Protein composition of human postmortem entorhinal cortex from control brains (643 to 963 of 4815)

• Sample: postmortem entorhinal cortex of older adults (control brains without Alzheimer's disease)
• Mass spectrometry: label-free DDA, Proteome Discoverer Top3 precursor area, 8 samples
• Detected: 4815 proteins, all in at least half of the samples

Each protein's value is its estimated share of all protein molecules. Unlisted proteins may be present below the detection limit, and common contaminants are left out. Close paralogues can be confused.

rank,gene name,protein name,amount (ppm)
643,USP9X,Ubiquitin carboxyl-terminal hydrolase 9X,240
644,MYADM,Myeloid-associated differentiation marker,240
645,AP1G1,AP-1 complex subunit gamma-1,230
646,RPS13,Small ribosomal subunit protein uS15,230
647,ADH5,Alcohol dehydrogenase class-3,230
648,IQSEC2,IQ motif and SEC7 domain-containing protein 2,230
649,ARVCF,Splicing regulator ARVCF,230
650,RPS14,Small ribosomal subunit protein uS11,230
651,RPS18,Small ribosomal subunit protein uS13,230
652,RPS9,Small ribosomal subunit protein uS4,230
653,CDC37,Hsp90 co-chaperone Cdc37,230
654,CHCHD6,MICOS complex subunit MIC25,230
655,CAPZA1,F-actin-capping protein subunit alpha-1,230
656,CSTF1,Cleavage stimulation factor subunit 1,230
657,PRPS1,Ribose-phosphate pyrophosphokinase 1,230
658,CDH13,Cadherin-13,230
659,LAMC1,Laminin subunit gamma-1,230
660,MFN2,Mitofusin-2,230
661,ACOT9,"Acyl-coenzyme A thioesterase 9, mitochondrial",230
662,PCBP2,Poly(rC)-binding protein 2,230
663,HYOU1,Hypoxia up-regulated protein 1,230
664,NDUFS6,"NADH dehydrogenase [ubiquinone] iron-sulfur protein 6, mitochondrial",230
665,NNT,"NAD(P) transhydrogenase, mitochondrial",230
666,NUDT3,Diphosphoinositol polyphosphate phosphohydrolase 1,230
667,PBXIP1,Pre-B-cell leukemia transcription factor-interacting protein 1,230
668,ACAT2,"Acetyl-CoA acetyltransferase, cytosolic",230
669,AGRN,Agrin,230
670,ANXA2,Annexin A2,220
671,RPS17,Small ribosomal subunit protein eS17,220
672,LRPPRC,"Leucine-rich PPR motif-containing protein, mitochondrial",220
673,GPS1,COP9 signalosome complex subunit 1,220
674,CRIP2,Cysteine-rich protein 2,220
675,KIF1A,Kinesin-like protein KIF1A,220
676,SNTB2,Beta-2-syntrophin,220
677,AAK1,AP2-associated protein kinase 1,220
678,SNTA1,Alpha-1-syntrophin,220
679,STK39,STE20/SPS1-related proline-alanine-rich protein kinase,220
680,ECH1,"Delta(3,5)-Delta(2,4)-dienoyl-CoA isomerase, mitochondrial",220
681,SEC22B,Vesicle-trafficking protein SEC22b,220
682,AMPD2,AMP deaminase 2,220
683,PHACTR1,Phosphatase and actin regulator 1,220
684,GSS,Glutathione synthetase,220
685,CAP1,Adenylyl cyclase-associated protein 1,220
686,CAPNS1,Calpain small subunit 1,220
687,CA2,Carbonic anhydrase 2,220
688,GRIN1,"Glutamate receptor ionotropic, NMDA 1",220
689,RPL10,Large ribosomal subunit protein uL16,220
690,ERMN,Ermin,220
691,DDB1,DNA damage-binding protein 1,220
692,COPA,Coatomer subunit alpha,210
693,GPHN,Gephyrin,210
694,RAB24,Ras-related protein Rab-24,210
695,RAB14,Ras-related protein Rab-14,210
696,RPS16,Small ribosomal subunit protein uS9,210
697,RANBP1,Ran-specific GTPase-activating protein,210
698,CYB5B,Cytochrome b5 type B,210
699,AHCY,Adenosylhomocysteinase,210
700,ALAD,Delta-aminolevulinic acid dehydratase,210
701,BIN1,Myc box-dependent-interacting protein 1,210
702,CDC42,Cell division control protein 42 homolog,210
703,VPS26B,Vacuolar protein sorting-associated protein 26B,210
704,RPL31,Large ribosomal subunit protein eL31,210
705,FN3KRP,Ketosamine-3-kinase,210
706,HMOX2,Heme oxygenase 2,210
707,MACF1,"Microtubule-actin cross-linking factor 1, isoforms 1/2/3/4/5",210
708,PRKACB,cAMP-dependent protein kinase catalytic subunit beta,210
709,ATP2B3,Plasma membrane calcium-transporting ATPase 3,210
710,CAPN2,Calpain-2 catalytic subunit,210
711,CST3,Cystatin-C,210
712,UNC13A,Protein unc-13 homolog A,210
713,DDAH2,Putative hydrolase DDAH2,210
714,DEFA3,Neutrophil defensin 3,210
715,PGLS,6-phosphogluconolactonase,210
716,GRB2,Growth factor receptor-bound protein 2,210
717,VGF,Neurosecretory protein VGF,210
718,NUDT16,U8 snoRNA-decapping enzyme,210
719,PSMA1,Proteasome subunit alpha type-1,210
720,CRYZ,Quinone oxidoreductase,210
721,RYR2,Ryanodine receptor 2,210
722,GRIA2,Glutamate receptor 2,210
723,TOM1,Target of Myb1 membrane trafficking protein,210
724,EPB41L1,Band 4.1-like protein 1,210
725,STXBP5,Syntaxin-binding protein 5,200
726,EIF4A2,Eukaryotic initiation factor 4A-II,200
727,CMBL,Carboxymethylenebutenolidase homolog,200
728,PFN1,Profilin-1,200
729,DNAJC7,DnaJ homolog subfamily C member 7,200
730,APOA1,Apolipoprotein A-I,200
731,RPS20,Small ribosomal subunit protein uS10,200
732,STX7,Syntaxin-7,200
733,HGS,Hepatocyte growth factor-regulated tyrosine kinase substrate,200
734,MVP,Major vault protein,200
735,TTPAL,Alpha-tocopherol transfer protein-like,200
736,HNRNPH3,Heterogeneous nuclear ribonucleoprotein H3,200
737,COTL1,Coactosin-like protein,200
738,CRACDL,CRACD-like protein,200
739,PPP5C,Serine/threonine-protein phosphatase 5,200
740,PABPC1,Polyadenylate-binding protein 1,200
741,ANLN,Anillin,200
742,NDUFS8,"NADH dehydrogenase [ubiquinone] iron-sulfur protein 8, mitochondrial",200
743,CIT,Citron Rho-interacting kinase,200
744,GMFB,Glia maturation factor beta,200
745,RAB5C,Ras-related protein Rab-5C,200
746,CORO1B,Coronin-1B,200
747,RPS19,Small ribosomal subunit protein eS19,200
748,RCN2,Reticulocalbin-2,200
749,GNB4,Guanine nucleotide-binding protein subunit beta-4,200
750,GAS7,Growth arrest-specific protein 7,200
751,DNAJB6,DnaJ homolog subfamily B member 6,200
752,PHPT1,14 kDa phosphohistidine phosphatase,200
753,ACAA2,"3-ketoacyl-CoA thiolase, mitochondrial",190
754,MRPL44,Large ribosomal subunit protein mL44,190
755,RPL5,Large ribosomal subunit protein uL18,190
756,CTNND1,Catenin delta-1,190
757,RAB5B,Ras-related protein Rab-5B,190
758,ST13,Hsc70-interacting protein,190
759,PDHX,"Pyruvate dehydrogenase protein X component, mitochondrial",190
760,SRGAP3,SLIT-ROBO Rho GTPase-activating protein 3,190
761,CASKIN1,Caskin-1,190
762,HNRNPA1,Heterogeneous nuclear ribonucleoprotein A1,190
763,MINK1,Misshapen-like kinase 1,190
764,PSMC2,26S proteasome regulatory subunit 7,190
765,PTPN23,Tyrosine-protein phosphatase non-receptor type 23,190
766,P4HB,Protein disulfide-isomerase,190
767,PSMD6,26S proteasome non-ATPase regulatory subunit 6,190
768,WDR47,WD repeat-containing protein 47,190
769,NDUFA7,NADH dehydrogenase [ubiquinone] 1 alpha subcomplex subunit 7,190
770,CASK,Peripheral plasma membrane protein CASK,190
771,XPO7,Exportin-7,190
772,FMNL2,Formin-like protein 2,190
773,DNAJC11,DnaJ homolog subfamily C member 11,190
774,UBE2V1,Ubiquitin-conjugating enzyme E2 variant 1,190
775,ITSN1,Intersectin-1,190
776,MYO1D,Unconventional myosin-Id,190
777,PSMB6,Proteasome subunit beta type-6,190
778,TUBB2B,Tubulin beta-2B chain,190
779,UBE2O,(E3-independent) E2 ubiquitin-conjugating enzyme,190
780,SDHB,"Succinate dehydrogenase [ubiquinone] iron-sulfur subunit, mitochondrial",190
781,TJP1,Tight junction protein 1,190
782,HP,Haptoglobin,190
783,PMP2,Myelin P2 protein,190
784,UBA3,NEDD8-activating enzyme E1 catalytic subunit,190
785,GLOD4,Glyoxalase domain-containing protein 4,190
786,DLG3,Disks large homolog 3,190
787,HSD17B4,Peroxisomal multifunctional enzyme type 2,190
788,PPP1R14A,Protein phosphatase 1 regulatory subunit 14A,190
789,ACTR3B,Actin-related protein 3B,190
790,GSTM2,Glutathione S-transferase Mu 2,190
791,MAP7,Ensconsin,180
792,ABR,Active breakpoint cluster region-related protein,180
793,GPR37L1,G-protein coupled receptor 37-like 1,180
794,FHL1,Four and a half LIM domains protein 1,180
795,LRRC40,Leucine-rich repeat-containing protein 40,180
796,PSPC1,Paraspeckle component 1,180
797,PREP,Prolyl endopeptidase,180
798,FLNA,Filamin-A,180
799,MLYCD,"Malonyl-CoA decarboxylase, mitochondrial",180
800,NBEA,Neurobeachin,180
801,DDX17,Probable ATP-dependent RNA helicase DDX17,180
802,XPO1,Exportin-1,180
803,RAD23B,UV excision repair protein RAD23 homolog B,180
804,DNAJB2,DnaJ homolog subfamily B member 2,180
805,TOMM70,Mitochondrial import receptor subunit TOM70,180
806,PDIA6,Protein disulfide-isomerase A6,180
807,DCLK2,Serine/threonine-protein kinase DCLK2,180
808,PPFIA2,Liprin-alpha-2,180
809,PLPP3,Phospholipid phosphatase 3,180
810,MLC1,Membrane protein MLC1,180
811,TLN1,Talin-1,180
812,RPL3,Large ribosomal subunit protein uL3,180
813,GRIA3,Glutamate receptor 3,180
814,UGP2,UTP--glucose-1-phosphate uridylyltransferase,180
815,DNAJA3,"DnaJ homolog subfamily A member 3, mitochondrial",180
816,AGAP2,"Arf-GAP with GTPase, ANK repeat and PH domain-containing protein 2",180
817,PAFAH1B1,Platelet-activating factor acetylhydrolase IB subunit beta,180
818,FLNB,Filamin-B,180
819,ARFGAP1,ADP-ribosylation factor GTPase-activating protein 1,180
820,PTK2B,Protein-tyrosine kinase 2-beta,180
821,H2AC21,Histone H2A type 2-B,180
822,HSPA1L,Heat shock 70 kDa protein 1-like,180
823,ACYP2,Acylphosphatase-2,180
824,AKAP12,A-kinase anchor protein 12,180
825,NCEH1,Neutral cholesterol ester hydrolase 1,180
826,SNX12,Sorting nexin-12,180
827,HNRNPUL2,Heterogeneous nuclear ribonucleoprotein U-like protein 2,180
828,PSMB2,Proteasome subunit beta type-2,170
829,PAFAH1B3,Platelet-activating factor acetylhydrolase IB subunit alpha1,170
830,PNPO,Pyridoxine-5'-phosphate oxidase,170
831,RAPGEF2,Rap guanine nucleotide exchange factor 2,170
832,NAPG,Gamma-soluble NSF attachment protein,170
833,FKBP4,Peptidyl-prolyl cis-trans isomerase FKBP4,170
834,SLC30A3,Probable proton-coupled zinc antiporter SLC30A3,170
835,VAT1L,Synaptic vesicle membrane protein VAT-1 homolog-like,170
836,NAXD,ATP-dependent (S)-NAD(P)H-hydrate dehydratase,170
837,STUM,Protein stum homolog,170
838,ITCH,E3 ubiquitin-protein ligase Itchy homolog,170
839,CORO1C,Coronin-1C,170
840,RAB18,Ras-related protein Rab-18,170
841,AHSA1,Activator of 90 kDa heat shock protein ATPase homolog 1,170
842,DSTN,Destrin,170
843,SRSF7,Serine/arginine-rich splicing factor 7,170
844,ECHS1,"Enoyl-CoA hydratase, mitochondrial",170
845,CNTN2,Contactin-2,170
846,FDPS,Farnesyl pyrophosphate synthase,170
847,PSMC5,26S proteasome regulatory subunit 8,170
848,TNIK,TRAF2 and NCK-interacting protein kinase,170
849,TRIM3,Tripartite motif-containing protein 3,170
850,DTD1,D-aminoacyl-tRNA deacylase 1,170
851,FABP7,"Fatty acid-binding protein, brain",170
852,GPX4,Phospholipid hydroperoxide glutathione peroxidase GPX4,170
853,PRKRA,Interferon-inducible double-stranded RNA-dependent protein kinase activator A,170
854,RPL26,Large ribosomal subunit protein uL24,170
855,PDCD6,Programmed cell death protein 6,170
856,HTT,Huntingtin,170
857,USO1,General vesicular transport factor p115,170
858,BAIAP2,BAR/IMD domain-containing adapter protein 2,170
859,PIP4K2B,Phosphatidylinositol 5-phosphate 4-kinase type-2 beta,170
860,PSMD2,26S proteasome non-ATPase regulatory subunit 2,160
861,DNAJB1,DnaJ homolog subfamily B member 1,160
862,MAP1S,Microtubule-associated protein 1S,160
863,DDX3X,ATP-dependent RNA helicase DDX3X,160
864,GNAS,Guanine nucleotide-binding protein G(s) subunit alpha isoforms XLas,160
865,TFAM,"Transcription factor A, mitochondrial",160
866,GNA11,Guanine nucleotide-binding protein subunit alpha-11,160
867,NAP1L4,Nucleosome assembly protein 1-like 4,160
868,HEBP1,Heme-binding protein 1,160
869,PPP1CB,Serine/threonine-protein phosphatase PP1-beta catalytic subunit,160
870,CPLX1,Complexin-1,160
871,RPL14,Large ribosomal subunit protein eL14,160
872,HNRNPA3,Heterogeneous nuclear ribonucleoprotein A3,160
873,PSMD3,26S proteasome non-ATPase regulatory subunit 3,160
874,NTRK2,BDNF/NT-3 growth factors receptor,160
875,ATP9A,Probable phospholipid-transporting ATPase IIA,160
876,OPALIN,Opalin,160
877,DDTL,D-dopachrome decarboxylase-like protein,160
878,KHSRP,Far upstream element-binding protein 2,160
879,MAP7D1,MAP7 domain-containing protein 1,160
880,TMEM163,Transmembrane protein 163,160
881,TNC,Tenascin,160
882,NLGN2,Neuroligin-2,160
883,MT-ND5,NADH-ubiquinone oxidoreductase chain 5,160
884,DNAJA1,DnaJ homolog subfamily A member 1,160
885,MAOA,Amine oxidase [flavin-containing] A,160
886,UBR4,E3 ubiquitin-protein ligase UBR4,160
887,FARP1,"FERM, ARHGEF and pleckstrin domain-containing protein 1",160
888,RPL35A,Large ribosomal subunit protein eL33,160
889,HDHD2,Haloacid dehalogenase-like hydrolase domain-containing protein 2,160
890,PLEKHB1,Pleckstrin homology domain-containing family B member 1,160
891,EPHA4,Ephrin type-A receptor 4,160
892,PPP2R2A,Serine/threonine-protein phosphatase 2A 55 kDa regulatory subunit B alpha isoform,160
893,RPL12,Large ribosomal subunit protein uL11,160
894,NCKIPSD,NCK-interacting protein with SH3 domain,160
895,UBE2K,Ubiquitin-conjugating enzyme E2 K,150
896,OGT,UDP-N-acetylglucosamine--peptide N-acetylglucosaminyltransferase 110 kDa subunit,150
897,IARS2,"Isoleucine--tRNA ligase, mitochondrial",150
898,EXOC8,Exocyst complex component 8,150
899,PRKAR1A,cAMP-dependent protein kinase type I-alpha regulatory subunit,150
900,UBXN6,UBX domain-containing protein 6,150
901,RGS7,Regulator of G-protein signaling 7,150
902,SLC4A10,Sodium-driven chloride bicarbonate exchanger,150
903,CAMKV,CaM kinase-like vesicle-associated protein,150
904,PACS1,Phosphofurin acidic cluster sorting protein 1,150
905,PEPD,Xaa-Pro dipeptidase,150
906,CEP170,Centrosomal protein of 170 kDa,150
907,LCMT1,Leucine carboxyl methyltransferase 1,150
908,GNB5,Guanine nucleotide-binding protein subunit beta-5,150
909,DLG1,Disks large homolog 1,150
910,ITPR1,"Inositol 1,4,5-trisphosphate-gated calcium channel ITPR1",150
911,NUMBL,Numb-like protein,150
912,EPS15L1,Epidermal growth factor receptor substrate 15-like 1,150
913,NRXN3,Neurexin-3,150
914,CTBP1,C-terminal-binding protein 1,150
915,GABBR1,Gamma-aminobutyric acid type B receptor subunit 1,150
916,RPN1,Dolichyl-diphosphooligosaccharide--protein glycosyltransferase subunit 1,150
917,PMVK,Phosphomevalonate kinase,150
918,ACACA,Acetyl-CoA carboxylase 1,150
919,MICAL3,[F-actin]-monooxygenase MICAL3,150
920,DNPH1,5-hydroxymethyl-dUMP N-hydrolase,150
921,VPS26A,Vacuolar protein sorting-associated protein 26A,150
922,RPS5,Small ribosomal subunit protein uS7,150
923,COPS4,COP9 signalosome complex subunit 4,150
924,STUB1,E3 ubiquitin-protein ligase CHIP,150
925,RUVBL2,RuvB-like 2,150
926,MAP1LC3B2,Microtubule-associated protein 1 light chain 3 beta 2,150
927,PSMD12,26S proteasome non-ATPase regulatory subunit 12,150
928,ARHGAP1,Rho GTPase-activating protein 1,150
929,PLXNA4,Plexin-A4,150
930,SND1,Staphylococcal nuclease domain-containing protein 1,150
931,CSDE1,Cold shock domain-containing protein E1,150
932,SEPTIN6,Septin-6,150
933,NDUFA11,NADH dehydrogenase [ubiquinone] 1 alpha subcomplex subunit 11,150
934,MAP6D1,MAP6 domain-containing protein 1,140
935,TBC1D24,TBC1 domain family member 24,140
936,PRAF2,PRA1 family protein 2,140
937,BRAF,Serine/threonine-protein kinase B-raf,140
938,PANK4,4'-phosphopantetheine phosphatase,140
939,EIF4G1,Eukaryotic translation initiation factor 4 gamma 1,140
940,COL1A2,Collagen alpha-2(I) chain,140
941,RACK1,Small ribosomal subunit protein RACK1,140
942,IGSF21,Immunoglobulin superfamily member 21,140
943,SH3GL1,Endophilin-A2,140
944,RBP1,Retinol-binding protein 1,140
945,RPL18A,Large ribosomal subunit protein eL20,140
946,NPTXR,Neuronal pentraxin receptor,140
947,RAP1GDS1,Rap1 GTPase-GDP dissociation stimulator 1,140
948,ADAP1,Arf-GAP with dual PH domain-containing protein 1,140
949,CISD1,CDGSH iron-sulfur domain-containing protein 1,140
950,SLC2A1,"Solute carrier family 2, facilitated glucose transporter member 1",140
951,C4A,Complement C4-A,140
952,MOBP,Myelin-associated oligodendrocyte basic protein,140
953,ALCAM,CD166 antigen,140
954,GABBR2,Gamma-aminobutyric acid type B receptor subunit 2,140
955,NTM,Neurotrimin,140
956,GGT1,Glutathione hydrolase 1 proenzyme,140
957,VAT1,Synaptic vesicle membrane protein VAT-1 homolog,140
958,RPL27,Large ribosomal subunit protein eL27,140
959,PSMD1,26S proteasome non-ATPase regulatory subunit 1,140
960,FKBP2,Peptidyl-prolyl cis-trans isomerase FKBP2,140
961,HSD17B10,3-hydroxyacyl-CoA dehydrogenase type-2,140
962,SULT4A1,Sulfotransferase 4A1,140
963,SCAI,Protein SCAI,140